# atp5f1a – ATP synthase subunit alpha, Xenopus tropicalis

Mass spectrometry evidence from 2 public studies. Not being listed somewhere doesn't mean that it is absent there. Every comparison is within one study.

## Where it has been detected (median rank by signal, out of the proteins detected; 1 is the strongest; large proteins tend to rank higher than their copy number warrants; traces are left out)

* toe tip | rank 42 of 2300 (1 study)
* toe tip with claw | rank 42 of 2100 (1 study)
* back skin | rank 65 of 2100 (1 study)

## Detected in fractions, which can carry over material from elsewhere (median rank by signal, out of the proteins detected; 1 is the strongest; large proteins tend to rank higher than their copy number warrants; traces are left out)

* skin, stratum corneum | rank 66 of 1200 (1 study)

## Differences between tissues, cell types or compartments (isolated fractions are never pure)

* Xenopus tropicalis | clawed inner toe tips vs back skin | 1.8-fold higher (n=3)